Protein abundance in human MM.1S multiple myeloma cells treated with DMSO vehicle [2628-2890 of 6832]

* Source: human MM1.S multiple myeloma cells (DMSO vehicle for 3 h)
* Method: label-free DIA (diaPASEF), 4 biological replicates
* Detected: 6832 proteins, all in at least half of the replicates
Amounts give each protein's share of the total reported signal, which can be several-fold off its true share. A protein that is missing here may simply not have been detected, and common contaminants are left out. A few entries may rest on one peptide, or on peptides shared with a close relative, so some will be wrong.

Ubiquitin-conjugating enzyme E2 C (UBE2C): 55 ppm; Coiled-coil domain-containing protein 88B (CCDC88B): 55 ppm; NHL repeat-containing protein 2 (NHLRC2): 55 ppm; ATP-dependent RNA helicase DHX8 (DHX8): 55 ppm; Porimin (TMEM123): 55 ppm; Serine--tRNA ligase, mitochondrial (SARS2): 55 ppm; DNA topoisomerase 2-alpha (TOP2A): 55 ppm; Glycerol kinase (GK): 55 ppm; RCC1-like G exchanging factor-like protein (RCC1L): 55 ppm.
E3 ubiquitin-protein ligase RAD18 (RAD18): 55 ppm; Cytoplasmic dynein 1 intermediate chain 2 (DYNC1I2): 55 ppm; N-acylglucosamine 2-epimerase (RENBP): 55 ppm; Translocator protein (TSPO): 54 ppm; 5'-AMP-activated protein kinase subunit gamma-1 (PRKAG1): 54 ppm; Small ribosomal subunit protein bS16m (MRPS16): 54 ppm; Bcl-2-like protein 13 (BCL2L13): 54 ppm; Signal recognition particle subunit SRP68 (SRP68): 54 ppm; Acyl-protein thioesterase 2 (LYPLA2): 54 ppm.
Peptidylprolyl isomerase domain and WD repeat-containing protein 1 (PPWD1): 54 ppm; GTP-binding protein 1 (GTPBP1): 54 ppm; RNA-binding protein PNO1 (PNO1): 54 ppm; Proline-rich protein PRCC (PRCC): 54 ppm; Vacuolar protein sorting-associated protein 51 homolog (VPS51): 54 ppm; Large ribosomal subunit protein bL21m (MRPL21): 54 ppm; THO complex subunit 7 (THOC7): 54 ppm; Mitochondrial dicarboxylate carrier (SLC25A10): 54 ppm; Translational activator of cytochrome c oxidase 1 (TACO1): 54 ppm.
Ubiquinol-cytochrome c reductase complex assembly factor 2 (UQCC2): 54 ppm; LanC-like protein 2 (LANCL2): 54 ppm; Synergin gamma (SYNRG): 54 ppm; Serine/threonine-protein phosphatase 4 regulatory subunit 3A (PPP4R3A): 54 ppm; V-type proton ATPase subunit F (ATP6V1F): 54 ppm; Regulation of nuclear pre-mRNA domain-containing protein 1A (RPRD1A): 54 ppm; Protein lin-7 homolog C (LIN7C): 54 ppm; Microfibrillar-associated protein 1 (MFAP1): 54 ppm; Tubulin gamma-2 chain (TUBG2): 54 ppm.
Chitobiosyldiphosphodolichol beta-mannosyltransferase (ALG1): 54 ppm; Dual specificity mitogen-activated protein kinase kinase 3 (MAP2K3): 54 ppm; Lymphocyte function-associated antigen 3 (CD58): 54 ppm; Survival motor neuron protein (SMN1): 54 ppm; Tubulin-specific chaperone E (TBCE): 54 ppm; SH2/SH3 adapter protein NCK1 (NCK1): 54 ppm; Nucleobindin-2 (NUCB2): 54 ppm; Alpha-1,3/1,6-mannosyltransferase ALG2 (ALG2): 54 ppm; Splicing factor C9orf78 (C9orf78): 54 ppm.
Cytosolic purine 5'-nucleotidase (NT5C2): 54 ppm; Reduced folate transporter (SLC19A1): 54 ppm; Arf-GAP domain and FG repeat-containing protein 1 (AGFG1): 54 ppm; Cyclin-dependent kinase 9 (CDK9): 54 ppm; Protein FAM114A2 (FAM114A2): 54 ppm; DnaJ homolog subfamily C member 13 (DNAJC13): 54 ppm; AP-3 complex subunit sigma-1 (AP3S1): 53 ppm; Ubiquitin-conjugating enzyme E2 T (UBE2T): 53 ppm; Ras-related protein Rap-1A (RAP1A): 53 ppm.
Methylmalonyl-CoA epimerase, mitochondrial (MCEE): 53 ppm; Negative elongation factor A (NELFA): 53 ppm; THO complex subunit 6 (THOC6): 53 ppm; Histone deacetylase 1 (HDAC1): 53 ppm; Interferon-inducible double-stranded RNA-dependent protein kinase activator A (PRKRA): 53 ppm; tRNA-dihydrouridine(47) synthase [NAD(P)(+)]-like (DUS3L): 53 ppm; DNA-directed RNA polymerase I subunit RPA43 (POLR1F): 53 ppm; Mannose-6-phosphate isomerase (MPI): 53 ppm; Protein JTB (JTB): 53 ppm.
Mitochondrial antiviral-signaling protein (MAVS): 53 ppm; Rab-like protein 3 (RABL3): 53 ppm; STING ER exit protein (STEEP1): 53 ppm; Notchless protein homolog 1 (NLE1): 53 ppm; E3 ubiquitin-protein ligase RNF213 (RNF213): 53 ppm; Small ribosomal subunit protein uS15m (MRPS15): 53 ppm; BLOC-1-related complex subunit 5 (BORCS5): 53 ppm; Rab GTPase-activating protein 1-like (RABGAP1L): 53 ppm; Tonsoku-like protein (TONSL): 53 ppm.
GA-binding protein subunit beta-1 (GABPB1): 53 ppm; Zinc finger protein ubi-d4 (DPF2): 53 ppm; Protein VAC14 homolog (VAC14): 53 ppm; Vesicle transport protein GOT1B (GOLT1B): 53 ppm; Cell growth-regulating nucleolar protein (LYAR): 53 ppm; B-cell lymphoma/leukemia 10 (BCL10): 53 ppm; Nuclear cap-binding protein subunit 3 (NCBP3): 53 ppm; 3'-5' RNA helicase YTHDC2 (YTHDC2): 53 ppm; Rho GTPase-activating protein 25 (ARHGAP25): 53 ppm.
Lysophosphatidylserine lipase ABHD12 (ABHD12): 53 ppm; Ras-related GTP-binding protein C (RRAGC): 53 ppm; Histone acetyltransferase p300 (EP300): 53 ppm; U8 snoRNA-decapping enzyme (NUDT16): 53 ppm; Surfeit locus protein 1 (SURF1): 53 ppm; Interferon regulatory factor 2 (IRF2): 53 ppm; CCR4-NOT transcription complex subunit 7 (CNOT7): 52 ppm; E3 ubiquitin-protein ligase BRE1A (RNF20): 52 ppm; Cytochrome b5 (CYB5A): 52 ppm.
Golgi SNAP receptor complex member 1 (GOSR1): 52 ppm; Dual specificity protein phosphatase 12 (DUSP12): 52 ppm; Nuclear pore complex protein Nup133 (NUP133): 52 ppm; Arylsulfatase A (ARSA): 52 ppm; UDP-N-acetylhexosamine pyrophosphorylase-like protein 1 (UAP1L1): 52 ppm; Stromal cell-derived factor 2 (SDF2): 52 ppm; NADH-ubiquinone oxidoreductase chain 4 (MT-ND4): 52 ppm; DDRGK domain-containing protein 1 (DDRGK1): 52 ppm; Beta-galactoside alpha-2,6-sialyltransferase 1 (ST6GAL1): 52 ppm.
TIR domain-containing adapter molecule 2 (TICAM2/TMED7): 52 ppm; Rab GTPase-binding effector protein 1 (RABEP1): 52 ppm; Cilia- and flagella-associated protein 20 (CFAP20): 52 ppm; Ceramide transfer protein (CERT1): 52 ppm; mRNA-capping enzyme (RNGTT): 52 ppm; Zinc finger MIZ domain-containing protein 1 (ZMIZ1): 52 ppm; V-type proton ATPase 116 kDa subunit a 3 (TCIRG1): 52 ppm; Desmoglein-2 (DSG2): 52 ppm; YLP motif-containing protein 1 (YLPM1): 52 ppm.
KIF-binding protein (KIFBP): 52 ppm; VIP36-like protein (LMAN2L): 52 ppm; Alanine--tRNA ligase, mitochondrial (AARS2): 52 ppm; Short/branched chain specific acyl-CoA dehydrogenase, mitochondrial (ACADSB): 52 ppm; Coiled-coil domain-containing protein 97 (CCDC97): 52 ppm; Nucleoporin Nup43 (NUP43): 52 ppm; Sperm-associated antigen 7 (SPAG7): 52 ppm; Small ribosomal subunit protein bS18m (MRPS18C): 52 ppm; Hydroxymethylglutaryl-CoA lyase, mitochondrial (HMGCL): 52 ppm.
Melanoma-associated antigen 1 (MAGEA1): 52 ppm; ATP synthase mitochondrial F1 complex assembly factor 1 (ATPAF1): 52 ppm; Histone deacetylase complex subunit SAP130 (SAP130): 52 ppm; Transmembrane protein 184C (TMEM184C): 52 ppm; Transmembrane protein 192 (TMEM192): 52 ppm; WD repeat-containing protein 48 (WDR48): 52 ppm; NADH dehydrogenase [ubiquinone] 1 beta subcomplex subunit 8, mitochondrial (NDUFB8): 51 ppm; Acyl carrier protein, mitochondrial (NDUFAB1): 51 ppm; Cysteine protease ATG4B (ATG4B): 51 ppm.
DNA dC->dU-editing enzyme APOBEC-3G (APOBEC3G): 51 ppm; N-acetylgalactosamine kinase (GALK2): 51 ppm; Branched-chain alpha-ketoacid dehydrogenase kinase (BCKDK): 51 ppm; Mitochondrial potassium channel ATP-binding subunit (ABCB8): 51 ppm; V-type proton ATPase subunit S1 (ATP6AP1): 51 ppm; Nuclear factor of activated T-cells, cytoplasmic 2 (NFATC2): 51 ppm; Oxysterol-binding protein-related protein 8 (OSBPL8): 51 ppm; Stromal membrane-associated protein 1 (SMAP1): 51 ppm; Telomeric repeat-binding factor 2-interacting protein 1 (TERF2IP): 51 ppm.
General transcription factor 3C polypeptide 5 (GTF3C5): 51 ppm; SHC SH2 domain-binding protein 1 (SHCBP1): 51 ppm; Echinoderm microtubule-associated protein-like 3 (EML3): 51 ppm; Plexin-B2 (PLXNB2): 51 ppm; Cyclin-dependent kinase 5 (CDK5): 51 ppm; Nucleolar pre-ribosomal-associated protein 1 (URB1): 51 ppm; Protein lin-54 homolog (LIN54): 51 ppm; Protein PAXX (PAXX): 51 ppm; Haloacid dehalogenase-like hydrolase domain-containing 5 (HDHD5): 51 ppm.
Polycomb protein EED (EED): 51 ppm; Exocyst complex component 4 (EXOC4): 51 ppm; Serine/threonine-protein kinase PRP4 homolog (PRP4K): 50 ppm; Armadillo repeat-containing protein 1 (ARMC1): 50 ppm; Protein SCO2 homolog, mitochondrial (SCO2): 50 ppm; Sorbitol dehydrogenase (SORD): 50 ppm; Succinate dehydrogenase assembly factor 2, mitochondrial (SDHAF2): 50 ppm; TNF receptor-associated factor 2 (TRAF2): 50 ppm; Histone-lysine N-methyltransferase SETD7 (SETD7): 50 ppm.
Mitogen-activated protein kinase 14 (MAPK14): 50 ppm; E3 ubiquitin-protein ligase RING2 (RNF2): 50 ppm; Acyl-coenzyme A thioesterase 9, mitochondrial (ACOT9): 50 ppm; DNA-3-methyladenine glycosylase (MPG): 50 ppm; Zinc finger CCCH domain-containing protein 4 (ZC3H4): 50 ppm; E3 ubiquitin-protein ligase ARIH1 (ARIH1): 50 ppm; FAST kinase domain-containing protein 2, mitochondrial (FASTKD2): 50 ppm; Alpha-N-acetylglucosaminidase (NAGLU): 50 ppm; Ufm1-specific protease 2 (UFSP2): 50 ppm.
Adenylate kinase isoenzyme 6 (AK6): 50 ppm; 2-aminoethanethiol dioxygenase (ADO): 50 ppm; cAMP-regulated phosphoprotein 19 (ARPP19): 50 ppm; GTP-binding protein 4 (GTPBP4): 50 ppm; Transport and Golgi organization protein 1 homolog (MIA3): 50 ppm; Pre-mRNA-processing factor 17 (CDC40): 50 ppm; 7SK snRNA methylphosphate capping enzyme (MEPCE): 50 ppm; NF-kappa-B-repressing factor (NKRF): 50 ppm; Uncharacterized protein C9orf50 (C9orf50): 50 ppm.
Bcl2-associated agonist of cell death (BAD): 50 ppm; ADP-ribose pyrophosphatase, mitochondrial (NUDT9): 50 ppm; Porphobilinogen deaminase (HMBS): 50 ppm; Exosome complex component RRP41 (EXOSC4): 50 ppm; Pogo transposable element with ZNF domain (POGZ): 50 ppm; Chromatin assembly factor 1 subunit B (CHAF1B): 50 ppm; Activating signal cointegrator 1 complex subunit 3 (ASCC3): 50 ppm; Protein EFR3 homolog A (EFR3A): 50 ppm; E3 ubiquitin-protein ligase UHRF1 (UHRF1): 50 ppm.
AP-2 complex subunit sigma (AP2S1): 50 ppm; DDB1- and CUL4-associated factor 1 (DCAF1): 50 ppm; Nuclear ubiquitous casein and cyclin-dependent kinase substrate 1 (NUCKS1): 49 ppm; Prenylcysteine oxidase 1-like (PCYOX1L): 49 ppm; Aldo-keto reductase family 1 member C3 (AKR1C3): 49 ppm; General transcription factor IIF subunit 1 (GTF2F1): 49 ppm; ATP-binding cassette sub-family F member 1 (ABCF1): 49 ppm; tRNA (guanine(27)-N(2))-dimethyltransferase (TRMT1L): 49 ppm; (3R)-3-hydroxyacyl-CoA dehydrogenase (HSD17B8): 49 ppm.
Disintegrin and metalloproteinase domain-containing protein 8 (ADAM8): 49 ppm; Protein kinase C and casein kinase substrate in neurons protein 2 (PACSIN2): 49 ppm; THO complex subunit 5 (THOC5): 49 ppm; U5 small nuclear ribonucleoprotein TSSC4 (TSSC4): 49 ppm; TSC22 domain family protein 4 (TSC22D4): 49 ppm; Polyadenylate-binding protein-interacting protein 1 (PAIP1): 49 ppm; Pre-mRNA-splicing factor SYF1 (XAB2): 49 ppm; ARF GTPase-activating protein GIT1 (GIT1): 49 ppm; Protein AATF (AATF): 49 ppm.
Piwi-like protein 3 (PIWIL3): 49 ppm; CapZ-interacting protein (RCSD1): 49 ppm; Inositol-trisphosphate 3-kinase B (ITPKB): 49 ppm; CCR4-NOT transcription complex subunit 2 (CNOT2): 49 ppm; Endoplasmic reticulum-Golgi intermediate compartment protein 2 (ERGIC2): 49 ppm; Vesicle-associated membrane protein 2 (VAMP2): 49 ppm; Protocadherin-11 X-linked (PCDH11X/PCDH11Y): 49 ppm; Poly(A) polymerase alpha (PAPOLA): 49 ppm; Ubiquitin-protein ligase E3C (UBE3C): 49 ppm.
Kinesin-like protein KIF1B (KIF1B): 49 ppm; TNF receptor-associated factor 6 (TRAF6): 49 ppm; ADP-ribosylation factor-binding protein GGA1 (GGA1): 49 ppm; Mitogen-activated protein kinase 4 (MAPK4): 49 ppm; Golgi-associated PDZ and coiled-coil motif-containing protein (GOPC): 49 ppm; Nucleolar protein 16 (NOP16): 49 ppm; Armadillo repeat-containing protein 6 (ARMC6): 49 ppm; Protein pelota homolog (PELO): 49 ppm; Vacuolar protein sorting-associated protein 33B (VPS33B): 49 ppm.
RNA demethylase ALKBH5 (ALKBH5): 48 ppm; Probable ATP-dependent RNA helicase DDX41 (DDX41): 48 ppm; FK506-binding protein 15 (FKBP15): 48 ppm; RRP12-like protein (RRP12): 48 ppm; Trafficking protein particle complex subunit 2-like protein (TRAPPC2L): 48 ppm; MKI67 FHA domain-interacting nucleolar phosphoprotein (NIFK): 48 ppm; 28S rRNA (uridine-N(3))-methyltransferase (SPOUT1): 48 ppm; Alpha-taxilin (TXLNA): 48 ppm; ATP-sensitive inward rectifier potassium channel 10 (KCNJ10): 48 ppm.
Probable ATP-dependent RNA helicase DDX56 (DDX56): 48 ppm; Chromosome alignment-maintaining phosphoprotein 1 (CHAMP1): 48 ppm; Upstream stimulatory factor 2 (USF2): 48 ppm; tRNA endonuclease ANKZF1 (ANKZF1): 48 ppm; Deubiquitinating protein VCPIP1 (VCPIP1): 48 ppm; NADH-ubiquinone oxidoreductase chain 1 (MT-ND1): 48 ppm; Double-stranded RNA-binding protein Staufen homolog 2 (STAU2): 48 ppm; Cilia- and flagella-associated protein 298 (CFAP298): 48 ppm; Distal membrane-arm assembly complex protein 1 (DMAC1): 48 ppm.
ATP synthase mitochondrial F1 complex assembly factor 2 (ATPAF2): 48 ppm; Protein cornichon homolog 4 (CNIH4): 48 ppm; Insulin-like growth factor 2 mRNA-binding protein 2 (IGF2BP2): 48 ppm; Disks large homolog 1 (DLG1): 48 ppm; Neurochondrin (NCDN): 48 ppm; Peptidyl-prolyl cis-trans isomerase FKBP8 (FKBP8): 48 ppm; Centrosome-associated protein ALMS1 (ALMS1): 48 ppm; General transcription factor IIH subunit 2-like protein (GTF2H2C): 48 ppm; Protein-lysine N-trimethyltransferase SMYD5 (SMYD5): 48 ppm.
Monocarboxylate transporter 1 (SLC16A1): 48 ppm; Band 4.1-like protein 1 (EPB41L1): 48 ppm; ER membrane protein complex subunit 2 (EMC2): 48 ppm; HCLS1-associated protein X-1 (HAX1): 48 ppm; PCNA-associated factor (PCLAF): 48 ppm; Leucine--tRNA ligase, mitochondrial (LARS2): 47 ppm; Protoporphyrinogen oxidase (PPOX): 47 ppm; Parafibromin (CDC73): 47 ppm; ATP-binding cassette sub-family D member 3 (ABCD3): 47 ppm.
WD repeat-containing protein 11 (WDR11): 47 ppm; D-aminoacyl-tRNA deacylase 1 (DTD1): 47 ppm; Aldehyde dehydrogenase family 3 member A2 (ALDH3A2): 47 ppm; Trafficking protein particle complex subunit 1 (TRAPPC1): 47 ppm; Cysteine-rich PDZ-binding protein (CRIPT): 47 ppm; Calcium homeostasis endoplasmic reticulum protein (CHERP): 47 ppm; UDP-glucose 4-epimerase (GALE): 47 ppm; Immediate early response 3-interacting protein 1 (IER3IP1): 47 ppm; WW domain-containing adapter protein with coiled-coil (WAC): 47 ppm.
Large ribosomal subunit protein mL65 (MRPS30): 47 ppm; Apolipoprotein E (APOE): 47 ppm.